**Mus musculus Ndufa9 NADH dehydrogenase [ubiquinone] 1 alpha subcomplex subunit 9, mitochondrial (entries 1 to 259 of 519)**

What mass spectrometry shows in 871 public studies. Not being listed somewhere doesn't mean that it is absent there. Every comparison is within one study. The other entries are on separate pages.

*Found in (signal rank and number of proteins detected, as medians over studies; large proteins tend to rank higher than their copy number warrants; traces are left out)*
• gastric epithelial cells  rank 89 of 4400 (1 study)
• right atrium  rank 120 of 5500 (2 studies, 92 to 140)
• left atrium  rank 120 of 5300 (2 studies, 110 to 140)
• heart infarct border zone  rank 110 of 2900 (1 study)
• right ventricle  rank 160 of 4800 (4 studies, 130 to 230)
• left ventricle  rank 160 of 4700 (6 studies, 110 to 220)
• heart  rank 150 of 3300 (40 studies, middle half 120 to 210)
• triceps brachii muscle  rank 120 of 2000 (1 study)
• heart left ventricle  rank 130 of 2500 (8 studies, middle half 100 to 160)
• muscle  rank 170 of 3500 (3 studies, 140 to 340)
• kidney tubules  rank 230 of 6100 (2 studies, 220 to 230)
• cardiomyocytes  rank 120 of 1600 (4 studies, 58 to 210)
• Purkinje cells  rank 160 of 2600 (1 study)
• brown adipose tissue  rank 200 of 3800 (12 studies, middle half 130 to 240)
• extensor digitorum longus muscle  rank 200 of 3400 (2 studies, 140 to 250)
• hypothalamus  rank 240 of 5000 (8 studies, middle half 190 to 310)
• intestinal crypt (Paneth cell-enriched)  rank 110 of 1000 (1 study)
• kidney  rank 250 of 4600 (28 studies, middle half 230 to 320)
• mixed forebrain culture  rank 220 of 3300 (1 study)
• intestinal villus  rank 130 of 1000 (1 study)
• tibialis anterior muscle  rank 180 of 1900 (4 studies, 150 to 220)
• diaphragm  rank 320 of 6100 (1 study)
• cortical cultures (Mus musculus with Human alphaherpesvirus 1)  rank 270 of 4100 (1 study)
• adipose tissue  rank 340 of 6500 (1 study)
• cultured hippocampal neurons  rank 280 of 4400 (1 study)
• skeletal muscle  rank 250 of 3200 (17 studies, middle half 210 to 410)
• thalamus  rank 320 of 5200 (2 studies, 280 to 360)
• prefrontal cortex  rank 340 of 5600 (4 studies, 280 to 470)
• quadriceps muscle  rank 250 of 3100 (3 studies, 250 to 330)
• intestinal smooth muscle  rank 140 of 960 (1 study)
• soleus muscle  rank 240 of 2700 (9 studies, middle half 150 to 290)
• corpus callosum  rank 330 of 5100 (2 studies, 170 to 490)
• proximal colon  rank 390 of 5900 (1 study)
• olfactory bulb  rank 310 of 3600 (3 studies, 250 to 2000)
• colon epithelium (Mus musculus with Citrobacter rodentium)  rank 410 of 6300 (1 study)
• small cell lung cancer cells  rank 390 of 5700 (1 study)
• gastrocnemius muscle  rank 250 of 2300 (8 studies, middle half 230 to 300)
• hippocampus  rank 340 of 4100 (49 studies, middle half 280 to 490)
• cortical cultures  rank 350 of 4200 (1 study)
• large intestine  rank 460 of 7300 (1 study)
• distal colon  rank 420 of 6000 (1 study)
• ventral tegmental area  rank 320 of 3200 (1 study)
• glomeruli  rank 570 of 9700 (1 study)
• hippocampal CA pyramidal cell layer  rank 360 of 3800 (1 study)
• spinal cord  rank 330 of 3300 (6 studies, 170 to 1200)
• skeletal muscle fibers  rank 240 of 1700 (2 studies, 210 to 270)
• cerebral cortex  rank 400 of 4400 (16 studies, middle half 360 to 490)
• kidney (Mus musculus with Mouse kidney parvovirus)  rank 280 of 2100 (1 study)
• frontal cortex  rank 400 of 4200 (3 studies, 260 to 2000)
• dorsal root ganglion  rank 550 of 7900 (3 studies, 540 to 590)
• gonadal adipose tissue  rank 500 of 6400 (1 study)
• flexor digitorum brevis muscle  rank 250 of 1700 (1 study)
• stomach  rank 550 of 7700 (3 studies, 300 to 880)
• brain  rank 430 of 4400 (44 studies, middle half 280 to 620)
• submandibular gland  rank 410 of 3900 (1 study)
• back skin dermis  rank 290 of 1900 (1 study)
• spinal cord stem cell cultures  rank 480 of 4900 (1 study)
• striatum  rank 470 of 4700 (11 studies, middle half 350 to 510)
• small intestine epithelium  rank 450 of 4200 (2 studies, 350 to 560)
• back skin  rank 430 of 3600 (1 study)
• hippocampal slice culture  rank 300 of 1800 (1 study)
• sperm  rank 480 of 4200 (3 studies, 360 to 580)
• motor cortex  rank 340 of 2100 (1 study)
• cortex  rank 430 of 3400 (4 studies, 240 to 550)
• medial forebrain bundle  rank 290 of 1500 (1 study)
• primary neurons  rank 720 of 9200 (1 study)
• brain endothelial cells  rank 500 of 4300 (5 studies, 360 to 1700)
• hippocampal neurons  rank 660 of 7300 (2 studies, 350 to 960)
• MH22a cells  rank 620 of 6300 (1 study)
• ventral mesencephalon  rank 300 of 1500 (1 study)
• cerebellum  rank 460 of 3500 (12 studies, middle half 270 to 530)
• medial prefrontal cortex  rank 390 of 2400 (1 study)
• pulmonary artery smooth muscle cells  rank 370 of 2200 (1 study)
• aortic root  rank 390 of 2400 (1 study)
• thoracic aorta  rank 520 of 4400 (2 studies, 290 to 760)
• muscle-tendon junction  rank 470 of 3400 (1 study)
• pancreatic islets  rank 600 of 5500 (7 studies, 390 to 1000)
• colon (Mus musculus with Citrobacter rodentium)  rank 560 of 4700 (1 study)
• dentate gyrus granule cell layer  rank 510 of 3700 (1 study)
• brainstem  rank 480 of 3300 (1 study)
• embryonic heart ventricle  rank 190 of 500 (1 study)
• primary myoblasts  rank 600 of 5000 (2 studies, 540 to 660)
• MIN6 cells  rank 640 of 5600 (2 studies, 420 to 860)
• caudate putamen  rank 330 of 1500 (1 study)
• colon enterocytes  rank 340 of 1500 (1 study)
• ear dermis  rank 390 of 2000 (1 study)
• osteoclasts  rank 520 of 3400 (1 study)
• kidney glomerulus  rank 830 of 8800 (1 study)
• lymph node fibroblastic reticular cells  rank 460 of 2800 (1 study)
• embryo head  rank 770 of 7400 (1 study)
• lacrimal gland  rank 340 of 1500 (1 study)
• cortico-hippocampal neurons  rank 550 of 3800 (1 study)
• cecum  rank 590 of 4200 (1 study)
• rectus femoris muscle  rank 470 of 2700 (1 study)
• liver  rank 620 of 4500 (94 studies, middle half 460 to 790)
• colon absorptive progenitor cells  rank 380 of 1600 (1 study)
• nucleus accumbens  rank 400 of 1700 (4 studies, 200 to 2300)
• Y1 cells  rank 560 of 3400 (1 study)
• EpH4 cells  rank 410 of 1800 (1 study)
• activated B cells  rank 870 of 7800 (2 studies, 690 to 1000)
• intestinal epithelial cells  rank 840 of 7300 (1 study)
• colon crypt stem cells  rank 400 of 1600 (1 study)
• thymus  rank 900 of 7800 (3 studies, 750 to 1300)
• forebrain  rank 710 of 4700 (2 studies, 550 to 870)
• epididymal white adipose tissue  rank 720 of 4800 (5 studies, 540 to 1400)
• liver-recruited macrophages  rank 700 of 4600 (1 study)
• hepatocytes  rank 650 of 3900 (5 studies, 210 to 1800)
• retina  rank 580 of 3000 (16 studies, middle half 450 to 780)
• forebrain excitatory neurons  rank 720 of 4700 (1 study)
• neural retina  rank 840 of 6200 (2 studies, 680 to 990)
• kidney cortex  rank 440 of 1700 (2 studies, 270 to 610)
• intestinal organoids  rank 720 of 4600 (3 studies, 540 to 1100)
• spinal cord neural stem cells  rank 780 of 5400 (1 study)
• cortical neurons  rank 750 of 4900 (9 studies, middle half 680 to 1300)
• pancreas  rank 900 of 7000 (3 studies, 770 to 1000)
• dentate gyrus  rank 680 of 3800 (2 studies, 70 to 1300)
• naive CD4+ T cells  rank 660 of 3500 (4 studies, 380 to 880)
• small intestine  rank 870 of 6000 (2 studies, 600 to 1100)
• liver sinusoidal endothelial cells  rank 910 of 6500 (1 study)
• jejunum  rank 760 of 4500 (4 studies, 700 to 1300)
• fetal liver HSPCs  rank 700 of 3800 (1 study)
• marginal zone B cells  rank 800 of 4900 (1 study)
• splenic marginal zone B cells  rank 800 of 4900 (1 study)
• colon epithelial cells  rank 800 of 4700 (5 studies, 190 to 1800)
• hippocampal graft (Homo sapiens with Mus musculus)  rank 1000 of 7600 (1 study)
• spleen B cells  rank 920 of 5900 (2 studies, 920 to 930)
• gonadal white adipocytes  rank 1100 of 7600 (1 study)
• Neuro-2a cells  rank 870 of 5200 (4 studies, 650 to 1900)
• mini-oocytes  rank 950 of 6000 (1 study)
• colon  rank 720 of 3400 (11 studies, middle half 580 to 1000)
• glomerulus  rank 800 of 4200 (5 studies, 350 to 2300)
• neuroblastoma tumor  rank 1100 of 8200 (2 studies, 810 to 1500)
• cardiac outflow tract  rank 1000 of 6200 (1 study)
• bone marrow pro/pre-B cells  rank 820 of 4200 (1 study)
• cerebral microvessels  rank 620 of 2300 (1 study)
• hematopoietic progenitor cells  rank 1000 of 6600 (1 study)
• sublingual gland  rank 810 of 3900 (1 study)
• middle cerebral artery  rank 430 of 1100 (1 study)
• CD4+ T cells  rank 1000 of 6100 (9 studies, middle half 940 to 1400)
• preCFU-E bone marrow progenitors  rank 870 of 4400 (1 study)
• Th2 cells  rank 1100 of 7200 (2 studies, 820 to 1400)
• LM3 cells  rank 1000 of 5800 (1 study)
• CGR8 cells  rank 1000 of 6000 (1 study)
• superior mesenteric artery  rank 660 of 2400 (1 study)
• embryonic cerebral cortex  rank 1100 of 6200 (2 studies, 910 to 1200)
• primary hepatocytes  rank 950 of 4900 (2 studies, 460 to 1400)
• spinal cord macrophages  rank 1200 of 8400 (1 study)
• immortalized macrophages  rank 810 of 3400 (2 studies, 730 to 880)
• 3T3-L1 adipocytes  rank 760 of 3000 (1 study)
• spermatogonia  rank 1100 of 5900 (2 studies, 1000 to 1100)
• aorta  rank 840 of 3600 (5 studies, 700 to 1700)
• trachea  rank 500 of 1300 (1 study)
• round spermatids  rank 1100 of 6100 (2 studies, 910 to 1300)
• bone marrow  rank 950 of 4400 (4 studies, 380 to 1700)
• lung  rank 1100 of 5700 (19 studies, middle half 1000 to 1500)
• muscle satellite cells  rank 740 of 2700 (1 study)
• lung tumor  rank 1000 of 5000 (2 studies, 780 to 1300)
• cortical astrocytes  rank 900 of 3900 (2 studies, 780 to 1000)
• AML cells  rank 1100 of 5600 (1 study)
• T cells  rank 1000 of 5100 (4 studies, 890 to 2700)
• induced regulatory T cells  rank 890 of 3800 (1 study)
• N9 microglia  rank 1200 of 6300 (1 study)
• cortical thymic epithelial cells  rank 800 of 2900 (1 study)
• C2C12 cells  rank 1100 of 6100 (2 studies, 930 to 1400)
• preosteoclasts  rank 1100 of 5600 (1 study)
• circle of Willis  rank 940 of 4000 (1 study)
• ileum  rank 590 of 1600 (3 studies, 550 to 740)
• subcutaneous white adipose tissue  rank 1200 of 6100 (3 studies, 520 to 1200)
• mesangial cells  rank 880 of 3500 (1 study)
• subcutaneous adipose tissue  rank 1200 of 6200 (2 studies, 910 to 1500)
• monocytic MDSCs  rank 650 of 1900 (1 study)
• colon secretory progenitor cells  rank 510 of 1100 (1 study)
• paw skin  rank 1300 of 6900 (2 studies, 920 to 1600)
• cortical GFP-negative cells  rank 960 of 3900 (2 studies, 840 to 1100)
• MII oocytes  rank 1100 of 5200 (3 studies, 990 to 1600)
• alveolar type 2 cells  rank 950 of 3700 (1 study)
• fibroblasts  rank 1300 of 6400 (2 studies, 1100 to 1400)
• cortical neurons (Mus musculus with West Nile virus)  rank 1100 of 4800 (1 study)
• liver endothelial cells  rank 1000 of 4100 (1 study)
• spleen  rank 1300 of 7000 (10 studies, middle half 960 to 1600)
• tendon  rank 950 of 3600 (1 study)
• B cells  rank 1200 of 6000 (3 studies, 500 to 2300)
• C2C12 myotubes  rank 970 of 3700 (4 studies, 480 to 1200)
• sciatic nerve  rank 1300 of 6400 (5 studies, 900 to 1900)
• alveolar macrophages  rank 1000 of 4000 (1 study)
• activated CD4+ T cells  rank 1100 of 4600 (2 studies, 920 to 1300)
• Hoxb8 progenitor cells  rank 1100 of 4800 (1 study)
• NSC-34 cells  rank 1300 of 6300 (1 study)
• bone marrow monocytes  rank 1000 of 4100 (1 study)
• NCU10K cells  rank 990 of 3600 (1 study)
• bone marrow inflammatory monocytes  rank 1300 of 6700 (1 study)
• preMegE bone marrow progenitors  rank 1100 of 4200 (1 study)
• blood progenitor cells  rank 1500 of 8300 (1 study)
• oocytes  rank 890 of 2800 (6 studies, 640 to 1400)
• somites  rank 1500 of 7500 (1 study)
• Paneth cells  rank 1100 of 4600 (1 study)
• dorsal root ganglion macrophages  rank 730 of 1900 (1 study)
• late 2-cell embryo  rank 1200 of 5200 (2 studies, 880 to 1600)
• granulosa cells  rank 960 of 3200 (1 study)
• Paneth cells (Mus musculus with Salmonella enterica)  rank 1200 of 4600 (1 study)
• iKras PDAC cells  rank 1200 of 5100 (1 study)
• microglia  rank 1300 of 5600 (10 studies, middle half 760 to 1800)
• CD8+ T cells  rank 1400 of 6600 (13 studies, middle half 1200 to 1700)
• forepaw  rank 1000 of 3500 (1 study)
• IMG microglial cells  rank 1500 of 7700 (2 studies, 1200 to 1900)
• splenic red pulp macrophages  rank 1400 of 6400 (1 study)
• intestine  rank 1400 of 6000 (4 studies, 430 to 2200)
• calvarial osteoblasts  rank 1300 of 4800 (1 study)
• neural stem cells  rank 1100 of 3700 (4 studies, 500 to 1800)
• bone marrow-derived dendritic cells (Mus musculus with Murine coronavirus)  rank 920 of 2600 (1 study)
• gastruloids  rank 1300 of 5000 (1 study)
• astrocytes  rank 1500 of 6800 (2 studies, 970 to 2100)
• anterior presomitic mesoderm  rank 1600 of 7500 (1 study)
• testis  rank 1400 of 5500 (8 studies, middle half 1300 to 1700)
• 8-cell embryo  rank 1200 of 3900 (2 studies, 910 to 1400)
• suprachiasmatic nucleus  rank 720 of 1500 (1 study)
• heart endothelial cells  rank 530 of 820 (1 study)
• late 1-cell embryo  rank 1300 of 5200 (2 studies, 1000 to 1700)
• skin fibroblasts  rank 1400 of 5400 (1 study)
• small mesenteric artery  rank 610 of 1100 (1 study)
• lens  rank 1000 of 3100 (2 studies, 800 to 1300)
• tenocytes  rank 1500 of 6200 (1 study)
• ileum (Mus musculus with Schistosoma mansoni)  rank 610 of 1100 (1 study)
• spermatocytes  rank 1600 of 7000 (1 study)
• Hoxb8-derived neutrophils  rank 1200 of 3900 (1 study)
• head  rank 1400 of 5800 (1 study)
• cultured microglia  rank 1600 of 7000 (1 study)
• cardiac endothelial cells  rank 880 of 2100 (1 study)
• embryo  rank 1400 of 5400 (2 studies, 1300 to 1500)
• RAW264.7 cells  rank 1400 of 5100 (4 studies, 950 to 1900)
• lung fibroblasts  rank 1600 of 7100 (1 study)
• pericytes  rank 1400 of 5000 (1 study)
• neocortex  rank 1400 of 5100 (1 study)
• lineage-negative bone marrow cells  rank 1200 of 4000 (1 study)
• visceral adipose tissue  rank 1500 of 6300 (2 studies, 1100 to 2000)
• embryonic fibroblasts  rank 1400 of 4800 (24 studies, middle half 1100 to 1800)
• glomerular endothelial cells  rank 1200 of 4000 (1 study)
• blood basophils  rank 1200 of 3700 (1 study)
• bone marrow-derived dendritic cells  rank 1000 of 2900 (2 studies, 910 to 1200)
• GT1-7 cells  rank 1200 of 3700 (1 study)
• naive CD8+ T cells  rank 1400 of 4700 (2 studies, 1200 to 1500)
• B16-F10 cells  rank 1700 of 7400 (1 study)
• E0771 cells  rank 1600 of 6000 (1 study)
• immortalized bone marrow-derived macrophages  rank 1500 of 5100 (3 studies, 1400 to 2600)
• bone marrow-derived macrophages  rank 1500 of 5100 (11 studies, middle half 1200 to 1700)
• T-cell blasts  rank 1300 of 4100 (1 study)
• Ba/F3 cells  rank 1400 of 4900 (3 studies, 1400 to 1600)
• lung adenocarcinoma cells  rank 1500 of 5500 (1 study)
• lymph node T cells  rank 1700 of 7000 (1 study)
• B16 cells  rank 1600 of 5600 (1 study)
• posterior presomitic mesoderm  rank 1800 of 7400 (1 study)
• skin  rank 1100 of 2600 (4 studies, 580 to 1800)
• J774A.1 cells  rank 1700 of 5900 (1 study)
• cytotoxic T cells  rank 1800 of 6600 (5 studies, 1500 to 1800)
• cone photoreceptors  rank 730 of 1100 (1 study)
• tail tendon  rank 1100 of 2300 (1 study)
• aortic arch  rank 960 of 1900 (2 studies, 900 to 1000)
• spleen T cells  rank 1300 of 3300 (1 study)
• retinal progenitor cells  rank 1500 of 4700 (1 study)